## Polar metabolites in the urinary bladder of 3-month-old male C57BL/6N mice

Whole urinary bladders were collected from young adult male C57BL/6NCrl mice, snap-frozen, and extracted with methanol–water. Polar metabolites were measured with a targeted triple-quadrupole LC-MS/MS panel run in negative ion mode. Because bladders were not emptied or rinsed as far as the study describes, the sample may include some urine.

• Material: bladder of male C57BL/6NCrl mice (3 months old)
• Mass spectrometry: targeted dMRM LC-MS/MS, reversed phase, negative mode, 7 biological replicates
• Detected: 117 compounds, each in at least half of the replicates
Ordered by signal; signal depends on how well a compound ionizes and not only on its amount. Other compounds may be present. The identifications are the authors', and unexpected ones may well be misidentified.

| rank | molecule |
| --- | --- |
| 1 | Malic acid |
| 2 | Glutathione |
| 3 | Taurine |
| 4 | Glycerol 3-phosphate |
| 5 | AMP or dGMP |
| 6 | Citramalic acid or 2-Hydroxyglutaric acid |
| 7 | Citric acid or Isocitric acid |
| 8 | Glutamic acid |
| 9 | UDP-glucose or UDP-galactose |
| 10 | Succinic acid |
| 11 | Uric acid |
| 12 | Glutathione disulfide |
| 13 | UMP |
| 14 | Aconitic acid |
| 15 | Aspartic acid |
| 16 | 2-Oxoglutaric acid |
| 17 | NAD+ |
| 18 | UDP-N-acetylglucosamine |
| 19 | N-Acetylglutamic acid |
| 20 | Dihydroxyacetone phosphate |
| 21 | Lactic acid |
| 22 | Pantothenic acid |
| 23 | dGTP or ATP |
| 24 | IMP |
| 25 | Salicyluric acid |
| 26 | CMP |
| 27 | dGDP or ADP |
| 28 | Malonic acid |
| 29 | 2-Phosphoglyceric acid |
| 30 | Creatine |
| 31 | Orotic acid |
| 32 | Phenylalanine |
| 33 | Uridine |
| 34 | Homocitric acid |
| 35 | Phosphoethanolamine |
| 36 | Sedoheptulose 7-phosphate |
| 37 | Phenylpyruvic acid |
| 38 | 4-Pyridoxic acid |
| 39 | Xanthosine |
| 40 | 3-Hydroxybutyric acid |
| 41 | Xanthine |
| 42 | Phosphoenolpyruvic acid |
| 43 | Hypoxanthine |
| 44 | Allantoin |
| 45 | 4-Hydroxyphenylpyruvic acid |
| 46 | Tryptophan |
| 47 | 2,3-Dihydroxybenzoic acid |
| 48 | Tyrosine |
| 49 | Carbamoylaspartic acid |
| 50 | UTP |
| 51 | Methionine |
| 52 | 4-Hydroxybenzoic acid |
| 53 | cAMP |
| 54 | gamma-Glutamylcysteine |
| 55 | Riboflavin |
| 56 | Uracil |
| 57 | Sphinganine |
| 58 | Glutamine |
| 59 | Thiamine |
| 60 | Salicylic acid |
| 61 | Deoxyuridine |
| 62 | 2-Deoxyribose |
| 63 | ITP |
| 64 | CDP |
| 65 | IDP |
| 66 | Fructose 1,6-bisphosphate |
| 67 | Threonine |
| 68 | 5'-Methylthioadenosine |
| 69 | Adipic acid or Methylglutaric acid or 2,2-Dimethylsuccinic acid |
| 70 | Quinolinic acid |
| 71 | Carnitine |
| 72 | Serine |
| 73 | 2,3-Dihydroxyisovaleric acid |
| 74 | Pyruvic acid |
| 75 | Creatinine |
| 76 | Guanine |
| 77 | Mannose or Sorbose |
| 78 | UDP |
| 79 | Shikimic acid |
| 80 | FAD |
| 81 | Coenzyme A |
| 82 | 5-Hydroxyindoleacetic acid |
| 83 | Pyridoxal |
| 84 | S-Adenosylhomocysteine |
| 85 | Vanillic acid |
| 86 | Glyceric acid |
| 87 | 3-Hydroxyphenylacetic acid |
| 88 | NADP+ |
| 89 | Adenine |
| 90 | CTP |
| 91 | 6-Hydroxynicotinic acid |
| 92 | Maleic acid |
| 93 | Pyridoxal 5'-phosphate |
| 94 | Histidine |
| 95 | Asparagine |
| 96 | Citrulline |
| 97 | GDP |
| 98 | Quinic acid |
| 99 | 4-Hydroxyglutamic acid |
| 100 | GTP |
| 101 | Indoleacetic acid |
| 102 | trans-4-Hydroxyproline |
| 103 | Thymine |
| 104 | Arginine |
| 105 | Leucine or Isoleucine |
| 106 | Argininosuccinic acid |
| 107 | Kynurenine |
| 108 | Lipoamide |
| 109 | 5-Phosphomevalonic acid |
| 110 | Guanosine |
| 111 | cGMP |
| 112 | Dihydroorotic acid |
| 113 | 3-Hydroxyanthranilic acid |
| 114 | Cytidine |
| 115 | NADPH |
| 116 | Proline |
| 117 | Nicotinic acid |

Alongside central metabolites such as malate, glutathione, taurine and citrate, uric acid and salicyluric acid (a glycine conjugate of diet-derived salicylate excreted in urine) are prominent, which suggests a contribution from residual urine. Signal strength depends on each compound's ionization, so ranks between metabolites are approximate.